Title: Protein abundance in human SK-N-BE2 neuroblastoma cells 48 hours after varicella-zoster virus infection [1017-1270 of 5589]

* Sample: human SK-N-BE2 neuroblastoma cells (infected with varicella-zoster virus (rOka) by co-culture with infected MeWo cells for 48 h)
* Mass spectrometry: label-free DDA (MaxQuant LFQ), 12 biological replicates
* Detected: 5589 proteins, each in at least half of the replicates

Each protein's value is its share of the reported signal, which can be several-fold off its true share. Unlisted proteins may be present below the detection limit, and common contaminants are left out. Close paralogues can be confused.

1017. MTAP S-methyl-5'-thioadenosine phosphorylase [Q13126] | 180 ppm
1018. NDUFS2 NADH dehydrogenase [ubiquinone] iron-sulfur protein 2, mitochondrial [O75306] | 180 ppm
1019. TPP2 Tripeptidyl-peptidase 2 [P29144] | 180 ppm
1020. DIAPH1 Protein diaphanous homolog 1 [O60610] | 180 ppm
1021. UBA2 SUMO-activating enzyme subunit 2 [Q9UBT2] | 180 ppm
1022. SEC31A Protein transport protein Sec31A [O94979] | 180 ppm
1023. AGPS Alkyldihydroxyacetonephosphate synthase, peroxisomal [O00116] | 180 ppm
1024. SRSF10 Serine/arginine-rich splicing factor 10 [O75494] | 180 ppm
1025. NUP160 Nuclear pore complex protein Nup160 [Q12769] | 180 ppm
1026. TMSB4X Thymosin beta-4 [P62328] | 180 ppm
1027. HDHD5 Haloacid dehalogenase-like hydrolase domain-containing 5 [Q9BXW7] | 180 ppm
1028. GOT1 Aspartate aminotransferase, cytoplasmic [P17174] | 180 ppm
1029. EIF4A2 Eukaryotic initiation factor 4A-II [Q14240] | 180 ppm
1030. ALDOC Fructose-bisphosphate aldolase C [P09972] | 180 ppm
1031. UTP15 U3 small nucleolar RNA-associated protein 15 homolog [Q8TED0] | 180 ppm
1032. RAB1B Ras-related protein Rab-1B [Q9H0U4] | 180 ppm
1033. DPP3 Dipeptidyl peptidase 3 [Q9NY33] | 180 ppm
1034. GAR1 H/ACA ribonucleoprotein complex subunit 1 [Q9NY12] | 180 ppm
1035. PSMD7 26S proteasome non-ATPase regulatory subunit 7 [P51665] | 180 ppm
1036. ARL3 ADP-ribosylation factor-like protein 3 [P36405] | 180 ppm
1037. GNA11 Guanine nucleotide-binding protein subunit alpha-11 [P29992] | 180 ppm
1038. SUGP2 SURP and G-patch domain-containing protein 2 [Q8IX01] | 180 ppm
1039. CTSB Cathepsin B [P07858] | 180 ppm
1040. RPS29 Small ribosomal subunit protein uS14 [P62273] | 180 ppm
1041. TMX1 Thioredoxin-related transmembrane protein 1 [Q9H3N1] | 180 ppm
1042. PWP2 Periodic tryptophan protein 2 homolog [Q15269] | 180 ppm
1043. CIAPIN1 Anamorsin [Q6FI81] | 180 ppm
1044. IDH3A Isocitrate dehydrogenase [NAD] subunit alpha, mitochondrial [P50213] | 180 ppm
1045. ARPC2 Actin-related protein 2/3 complex subunit 2 [O15144] | 180 ppm
1046. CTNND1 Catenin delta-1 [O60716] | 180 ppm
1047. IGF2R Cation-independent mannose-6-phosphate receptor [P11717] | 180 ppm
1048. CHERP Calcium homeostasis endoplasmic reticulum protein [Q8IWX8] | 180 ppm
1049. CNP 2',3'-cyclic-nucleotide 3'-phosphodiesterase [P09543] | 180 ppm
1050. ORF28 DNA polymerase catalytic subunit [Q4JQU7] from Varicella-zoster virus | 180 ppm
1051. DPYSL3 Dihydropyrimidinase-related protein 3 [Q14195] | 180 ppm
1052. EIF4E Eukaryotic translation initiation factor 4E [P06730] | 180 ppm
1053. H1-3 Histone H1.3 [P16402] | 170 ppm
1054. SARM1 NAD(+) hydrolase SARM1 [Q6SZW1] | 170 ppm
1055. GATAD2B Transcriptional repressor p66-beta [Q8WXI9] | 170 ppm
1056. BCAT1 Branched-chain-amino-acid aminotransferase, cytosolic [P54687] | 170 ppm
1057. SUPT6H Transcription elongation factor SPT6 [Q7KZ85] | 170 ppm
1058. TP53BP1 TP53-binding protein 1 [Q12888] | 170 ppm
1059. PFDN2 Prefoldin subunit 2 [Q9UHV9] | 170 ppm
1060. TMED10 Transmembrane emp24 domain-containing protein 10 [P49755] | 170 ppm
1061. COLGALT1 Procollagen galactosyltransferase 1 [Q8NBJ5] | 170 ppm
1062. EIF1/EIF1B Eukaryotic translation initiation factor 1 [P41567] | 170 ppm
1063. SNRNP40 U5 small nuclear ribonucleoprotein 40 kDa protein [Q96DI7] | 170 ppm
1064. PHOX2A Paired mesoderm homeobox protein 2A [O14813] | 170 ppm
1065. NDUFAB1 Acyl carrier protein, mitochondrial [O14561] | 170 ppm
1066. PPME1 Protein phosphatase methylesterase 1 [Q9Y570] | 170 ppm
1067. SMARCE1 SWI/SNF-related matrix-associated actin-dependent regulator of chromatin subfamily E member 1 [Q969G3] | 170 ppm
1068. MANF Mesencephalic astrocyte-derived neurotrophic factor [P55145] | 170 ppm
1069. PGAM5 Serine/threonine-protein phosphatase PGAM5, mitochondrial [Q96HS1] | 170 ppm
1070. HMGB3 High mobility group protein B3 [O15347] | 170 ppm
1071. GLOD4 Glyoxalase domain-containing protein 4 [Q9HC38] | 170 ppm
1072. TMEM33 Transmembrane protein 33 [P57088] | 170 ppm
1073. DTYMK Thymidylate kinase [P23919] | 170 ppm
1074. STXBP1 Syntaxin-binding protein 1 [P61764] | 170 ppm
1075. CSNK2B Casein kinase II subunit beta [P67870] | 170 ppm
1076. PSPC1 Paraspeckle component 1 [Q8WXF1] | 170 ppm
1077. NCKAP1 Nck-associated protein 1 [Q9Y2A7] | 170 ppm
1078. ELAC2 Zinc phosphodiesterase ELAC protein 2 [Q9BQ52] | 170 ppm
1079. EWSR1 RNA-binding protein EWS [Q01844] | 170 ppm
1080. NUP50 Nuclear pore complex protein Nup50 [Q9UKX7] | 170 ppm
1081. UTP18 U3 small nucleolar RNA-associated protein 18 homolog [Q9Y5J1] | 170 ppm
1082. GGH Gamma-glutamyl hydrolase [Q92820] | 170 ppm
1083. PGLS 6-phosphogluconolactonase [O95336] | 170 ppm
1084. QARS1 Glutamine--tRNA ligase [P47897] | 170 ppm
1085. PSMA2 Proteasome subunit alpha type-2 [P25787] | 170 ppm
1086. RPF2 Ribosome production factor 2 homolog [Q9H7B2] | 170 ppm
1087. SRP54 Signal recognition particle subunit SRP54 [P61011] | 170 ppm
1088. BSG Basigin [P35613] | 170 ppm
1089. MYL6 Myosin light polypeptide 6 [P60660] | 170 ppm
1090. ARRB1 Beta-arrestin-1 [P49407] | 170 ppm
1091. SLC16A1 Monocarboxylate transporter 1 [P53985] | 170 ppm
1092. NOL6 Nucleolar protein 6 [Q9H6R4] | 170 ppm
1093. UTP4 U3 small nucleolar RNA-associated protein 4 homolog [Q969X6] | 170 ppm
1094. ERLIN2 Erlin-2 [O94905] | 170 ppm
1095. ATP5PD ATP synthase peripheral stalk subunit d, mitochondrial [O75947] | 170 ppm
1096. NDUFV1 NADH dehydrogenase [ubiquinone] flavoprotein 1, mitochondrial [P49821] | 170 ppm
1097. PLEC Plectin [Q15149] | 170 ppm
1098. G3BP2 Ras GTPase-activating protein-binding protein 2 [Q9UN86] | 170 ppm
1099. TSN Translin [Q15631] | 170 ppm
1100. EPB41L3 Band 4.1-like protein 3 [Q9Y2J2] | 170 ppm
1101. RAD21 Double-strand-break repair protein rad21 homolog [O60216] | 170 ppm
1102. RPL7L1 Ribosomal protein uL30-like [Q6DKI1] | 170 ppm
1103. ALDH1L2 Mitochondrial 10-formyltetrahydrofolate dehydrogenase [Q3SY69] | 170 ppm
1104. ADK Adenosine kinase [P55263] | 160 ppm
1105. CSTF2 Cleavage stimulation factor subunit 2 [E7EWR4] | 160 ppm
1106. ATL3 Atlastin-3 [Q6DD88] | 160 ppm
1107. COPS2 COP9 signalosome complex subunit 2 [P61201] | 160 ppm
1108. GNB2 Guanine nucleotide-binding protein G(I)/G(S)/G(T) subunit beta-2 [P62879] | 160 ppm
1109. RBM15 RNA-binding protein 15 [Q96T37] | 160 ppm
1110. PDHB Pyruvate dehydrogenase E1 component subunit beta, mitochondrial [P11177] | 160 ppm
1111. ORF43 ORF43 [Q4JQT2] from Varicella-zoster virus | 160 ppm
1112. TERF2IP Telomeric repeat-binding factor 2-interacting protein 1 [Q9NYB0] | 160 ppm
1113. MCMBP Mini-chromosome maintenance complex-binding protein [Q9BTE3] | 160 ppm
1114. TUBB6 Tubulin beta-6 chain [Q9BUF5] | 160 ppm
1115. RPL39/RPL39P5 Large ribosomal subunit protein eL39 [P62891] | 160 ppm
1116. DDX27 Probable ATP-dependent RNA helicase DDX27 [Q96GQ7] | 160 ppm
1117. CPSF7 Cleavage and polyadenylation specificity factor subunit 7 [Q8N684] | 160 ppm
1118. RFC3 Replication factor C subunit 3 [P40938] | 160 ppm
1119. QDPR Dihydropteridine reductase [P09417] | 160 ppm
1120. AASDHPPT L-aminoadipate-semialdehyde dehydrogenase-phosphopantetheinyl transferase [Q9NRN7] | 160 ppm
1121. UBE2O (E3-independent) E2 ubiquitin-conjugating enzyme [Q9C0C9] | 160 ppm
1122. ILVBL 2-hydroxyacyl-CoA lyase 2 [A1L0T0] | 160 ppm
1123. RDH11 Retinol dehydrogenase 11 [Q8TC12] | 160 ppm
1124. AIP AH receptor-interacting protein [O00170] | 160 ppm
1125. PLRG1 Pleiotropic regulator 1 [O43660] | 160 ppm
1126. SRPRB Signal recognition particle receptor subunit beta [Q9Y5M8] | 160 ppm
1127. XRN2 5'-3' exoribonuclease 2 [Q9H0D6] | 160 ppm
1128. ESD S-formylglutathione hydrolase [P10768] | 160 ppm
1129. CNPY2 Protein canopy homolog 2 [Q9Y2B0] | 160 ppm
1130. GATAD2A Transcriptional repressor p66-alpha [Q86YP4] | 160 ppm
1131. ACTR2 Actin-related protein 2 [P61160] | 160 ppm
1132. TBCD Tubulin-specific chaperone D [Q9BTW9] | 160 ppm
1133. XAB2 Pre-mRNA-splicing factor SYF1 [Q9HCS7] | 160 ppm
1134. POLDIP3 Polymerase delta-interacting protein 3 [Q9BY77] | 160 ppm
1135. SNW1 SNW domain-containing protein 1 [Q13573] | 160 ppm
1136. USP9X Ubiquitin carboxyl-terminal hydrolase 9X [Q93008] | 160 ppm
1137. CTNNA1 Catenin alpha-1 [P35221] | 160 ppm
1138. CDK11B Cyclin-dependent kinase 11B [P21127] | 160 ppm
1139. PFN2 Profilin-2 [P35080] | 160 ppm
1140. ESYT1 Extended synaptotagmin-1 [Q9BSJ8] | 160 ppm
1141. NMT1 Glycylpeptide N-tetradecanoyltransferase 1 [P30419] | 160 ppm
1142. BMS1 Ribosome biogenesis protein BMS1 homolog [Q14692] | 160 ppm
1143. NOMO1 BOS complex subunit NOMO1 [Q15155] | 160 ppm
1144. PAPSS1 Bifunctional 3'-phosphoadenosine 5'-phosphosulfate synthase 1 [O43252] | 160 ppm
1145. ACAA2 3-ketoacyl-CoA thiolase, mitochondrial [P42765] | 160 ppm
1146. OGT UDP-N-acetylglucosamine--peptide N-acetylglucosaminyltransferase 110 kDa subunit [O15294] | 160 ppm
1147. CCDC86 Coiled-coil domain-containing protein 86 [Q9H6F5] | 160 ppm
1148. TEX10 Testis-expressed protein 10 [Q9NXF1] | 160 ppm
1149. DYNC1I2 Cytoplasmic dynein 1 intermediate chain 2 [Q13409] | 160 ppm
1150. NOL11 Nucleolar protein 11 [Q9H8H0] | 160 ppm
1151. WARS1 Tryptophan--tRNA ligase, cytoplasmic [P23381] | 160 ppm
1152. CYC1 Cytochrome c1, heme protein, mitochondrial [P08574] | 160 ppm
1153. SAFB2 Scaffold attachment factor B2 [Q14151] | 160 ppm
1154. ETFB Electron transfer flavoprotein subunit beta [P38117] | 160 ppm
1155. MARCKSL1 MARCKS-related protein [P49006] | 160 ppm
1156. LBR Delta(14)-sterol reductase LBR [Q14739] | 150 ppm
1157. CSTB Cystatin-B [P04080] | 150 ppm
1158. GDAP1 Ganglioside-induced differentiation-associated protein 1 [Q8TB36] | 150 ppm
1159. BOLA2 BolA-like protein 2 [Q9H3K6] | 150 ppm
1160. ZC3H14 Zinc finger CCCH domain-containing protein 14 [Q6PJT7] | 150 ppm
1161. KIF1A Kinesin-like protein KIF1A [Q12756] | 150 ppm
1162. CISD2 CDGSH iron-sulfur domain-containing protein 2 [Q8N5K1] | 150 ppm
1163. SUPT5H Transcription elongation factor SPT5 [O00267] | 150 ppm
1164. RFC2 Replication factor C subunit 2 [P35250] | 150 ppm
1165. VAPB Vesicle-associated membrane protein-associated protein B/C [O95292] | 150 ppm
1166. SMARCD1 SWI/SNF-related matrix-associated actin-dependent regulator of chromatin subfamily D member 1 [Q96GM5] | 150 ppm
1167. SNRPF Small nuclear ribonucleoprotein F [P62306] | 150 ppm
1168. MAT2B Methionine adenosyltransferase 2 subunit beta [Q9NZL9] | 150 ppm
1169. RCN2 Reticulocalbin-2 [Q14257] | 150 ppm
1170. ALDH1B1 Aldehyde dehydrogenase X, mitochondrial [P30837] | 150 ppm
1171. UBXN1 UBX domain-containing protein 1 [Q04323] | 150 ppm
1172. THOC2 THO complex subunit 2 [Q8NI27] | 150 ppm
1173. RBM10 RNA-binding protein 10 [P98175] | 150 ppm
1174. DSTN Destrin [P60981] | 150 ppm
1175. BYSL Bystin [Q13895] | 150 ppm
1176. SLTM SAFB-like transcription modulator [Q9NWH9] | 150 ppm
1177. CPNE1 Copine-1 [Q99829] | 150 ppm
1178. CPSF3 Cleavage and polyadenylation specificity factor subunit 3 [Q9UKF6] | 150 ppm
1179. NUP107 Nuclear pore complex protein Nup107 [P57740] | 150 ppm
1180. DHX30 ATP-dependent RNA helicase DHX30 [Q7L2E3] | 150 ppm
1181. LIG3 DNA ligase 3 [P49916] | 150 ppm
1182. H2AC21 Histone H2A type 2-B [Q8IUE6] | 150 ppm
1183. TPD52L2 Tumor protein D54 [O43399] | 150 ppm
1184. CBX1 Chromobox protein homolog 1 [P83916] | 150 ppm
1185. SAMM50 Sorting and assembly machinery component 50 homolog [Q9Y512] | 150 ppm
1186. MYL12B/MYL12A/MYL9 Myosin regulatory light chain 12B [O14950] | 150 ppm
1187. gK Envelope glycoprotein K [Q4JQX0] from Varicella-zoster virus | 150 ppm
1188. SYMPK Symplekin [Q92797] | 150 ppm
1189. BAG6 Large proline-rich protein BAG6 [P46379] | 150 ppm
1190. GTF3C4 General transcription factor 3C polypeptide 4 [Q9UKN8] | 150 ppm
1191. WDR75 WD repeat-containing protein 75 [Q8IWA0] | 150 ppm
1192. DDX50 ATP-dependent RNA helicase DDX50 [Q9BQ39] | 150 ppm
1193. CYRIB CYFIP-related Rac1 interactor B [Q9NUQ9] | 150 ppm
1194. MAP4K4 Mitogen-activated protein kinase kinase kinase kinase 4 [O95819] | 150 ppm
1195. CRKL Crk-like protein [P46109] | 150 ppm
1196. PTRH2 Peptidyl-tRNA hydrolase 2, mitochondrial [Q9Y3E5] | 150 ppm
1197. RFC4 Replication factor C subunit 4 [P35249] | 150 ppm
1198. GNA13 Guanine nucleotide-binding protein subunit alpha-13 [Q14344] | 150 ppm
1199. HSPA12A Heat shock 70 kDa protein 12A [O43301] | 150 ppm
1200. TBRG4 FAST kinase domain-containing protein 4 [Q969Z0] | 150 ppm
1201. UBE2L3/UBE2L5 Ubiquitin-conjugating enzyme E2 L3 [P68036] | 150 ppm
1202. EMD Emerin [P50402] | 150 ppm
1203. ATXN10 Ataxin-10 [Q9UBB4] | 150 ppm
1204. ITPA Inosine triphosphate pyrophosphatase [Q9BY32] | 150 ppm
1205. TRIM4 E3 ubiquitin-protein ligase TRIM4 [Q9C037] | 150 ppm, detected in 11 of 12
1206. PSMB3 Proteasome subunit beta type-3 [P49720] | 150 ppm
1207. HK2 Hexokinase-2 [P52789] | 150 ppm
1208. DYNC1LI1 Cytoplasmic dynein 1 light intermediate chain 1 [Q9Y6G9] | 150 ppm
1209. THY1 Thy-1 membrane glycoprotein [P04216] | 150 ppm
1210. CEP44 Centrosomal protein of 44 kDa [Q9C0F1] | 150 ppm
1211. MYO5A Unconventional myosin-Va [Q9Y4I1] | 150 ppm
1212. CTNNB1 Catenin beta-1 [P35222] | 150 ppm
1213. SCAMP3 Secretory carrier-associated membrane protein 3 [O14828] | 150 ppm
1214. TSNAX Translin-associated protein X [Q99598] | 140 ppm
1215. AP2M1 AP-2 complex subunit mu [Q96CW1] | 140 ppm
1216. PLAA Phospholipase A-2-activating protein [Q9Y263] | 140 ppm
1217. TRIM25 E3 ubiquitin/ISG15 ligase TRIM25 [Q14258] | 140 ppm
1218. POGZ Pogo transposable element with ZNF domain [Q7Z3K3] | 140 ppm
1219. ELAVL3 ELAV-like protein 3 [Q14576] | 140 ppm
1220. PRXL2A Peroxiredoxin-like 2A [Q9BRX8] | 140 ppm
1221. TOR1AIP1 Torsin-1A-interacting protein 1 [Q5JTV8] | 140 ppm
1222. KIFC1 Kinesin-like protein KIFC1 [Q9BW19] | 140 ppm
1223. CAT Catalase [P04040] | 140 ppm
1224. CNOT1 CCR4-NOT transcription complex subunit 1 [A5YKK6] | 140 ppm
1225. STAU1 Double-stranded RNA-binding protein Staufen homolog 1 [O95793] | 140 ppm
1226. MCAM Cell surface glycoprotein MUC18 [P43121] | 140 ppm
1227. NARS2 Asparaginyl-tRNA synthetase [Q96I59] | 140 ppm
1228. GSTO1 Glutathione S-transferase omega-1 [P78417] | 140 ppm
1229. CLUH Clustered mitochondria homolog [K7EIG1] | 140 ppm
1230. PPP6R3 Serine/threonine-protein phosphatase 6 regulatory subunit 3 [Q5H9R7] | 140 ppm
1231. GATD3 Glutamine amidotransferase class 1 domain containing 3 [H7C2G3] | 140 ppm
1232. PIN1 Peptidyl-prolyl cis-trans isomerase NIMA-interacting 1 [Q13526] | 140 ppm
1233. MTA1 Metastasis-associated protein MTA1 [Q13330] | 140 ppm
1234. NUDCD1 NudC domain-containing protein 1 [Q96RS6] | 140 ppm
1235. ASNS Asparagine synthetase [glutamine-hydrolyzing] [P08243] | 140 ppm
1236. ZC3H11A Zinc finger CCCH domain-containing protein 11A [O75152] | 140 ppm
1237. DNAJB11 DnaJ homolog subfamily B member 11 [Q9UBS4] | 140 ppm
1238. TXLNA Alpha-taxilin [P40222] | 140 ppm
1239. MTPN Myotrophin [P58546] | 140 ppm
1240. ORF57 Uncharacterized protein 57 [Q77NN9] from Varicella-zoster virus | 140 ppm
1241. PPAN Suppressor of SWI4 1 homolog [Q9NQ55] | 140 ppm
1242. NCAPG Condensin complex subunit 3 [Q9BPX3] | 140 ppm
1243. RBM12 RNA-binding protein 12 [Q9NTZ6] | 140 ppm
1244. NOP16 Nucleolar protein 16 [Q9Y3C1] | 140 ppm
1245. ZC3HAV1 Zinc finger CCCH-type antiviral protein 1 [Q7Z2W4] | 140 ppm
1246. USP14 Ubiquitin carboxyl-terminal hydrolase 14 [P54578] | 140 ppm
1247. SRI Sorcin [P30626] | 140 ppm
1248. SRPK1 SRSF protein kinase 1 [Q96SB4] | 140 ppm
1249. PCK2 Phosphoenolpyruvate carboxykinase [GTP], mitochondrial [Q16822] | 140 ppm
1250. NAE1 NEDD8-activating enzyme E1 regulatory subunit [Q13564] | 140 ppm
1251. ATP5PF ATP synthase peripheral stalk subunit F6, mitochondrial [P18859] | 140 ppm
1252. LYAR Cell growth-regulating nucleolar protein [Q9NX58] | 140 ppm
1253. RACGAP1 Rac GTPase-activating protein 1 [Q9H0H5] | 140 ppm
1254. NTPCR Cancer-related nucleoside-triphosphatase [Q9BSD7] | 140 ppm
1255. RPL36A Large ribosomal subunit protein eL42 [P83881] | 140 ppm
1256. SCRN1 Secernin-1 [Q12765] | 140 ppm
1257. PDS5B Sister chromatid cohesion protein PDS5 homolog B [Q9NTI5] | 140 ppm
1258. DHX36 ATP-dependent DNA/RNA helicase DHX36 [Q9H2U1] | 140 ppm
1259. RBM17 Splicing factor 45 [Q96I25] | 140 ppm
1260. NUSAP1 Nucleolar and spindle-associated protein 1 [Q9BXS6] | 140 ppm
1261. EIF1AY Eukaryotic translation initiation factor 1A, Y-chromosomal [O14602] | 140 ppm
1262. NDUFA9 NADH dehydrogenase [ubiquinone] 1 alpha subcomplex subunit 9, mitochondrial [Q16795] | 140 ppm
1263. KIF23 Kinesin-like protein KIF23 [Q02241] | 140 ppm
1264. EIF2B3 Translation initiation factor eIF2B subunit gamma [Q9NR50] | 140 ppm
1265. PABPN1/BCL2L2 Polyadenylate-binding protein 2 [Q86U42] | 140 ppm
1266. TBCE Tubulin-specific chaperone E [Q15813] | 140 ppm
1267. SURF4 Surfeit locus protein 4 [O15260] | 140 ppm
1268. SNX18 Sorting nexin-18 [Q96RF0] | 140 ppm
1269. AK1 Adenylate kinase isoenzyme 1 [P00568] | 140 ppm
1270. CUL3 Cullin-3 [Q13618] | 140 ppm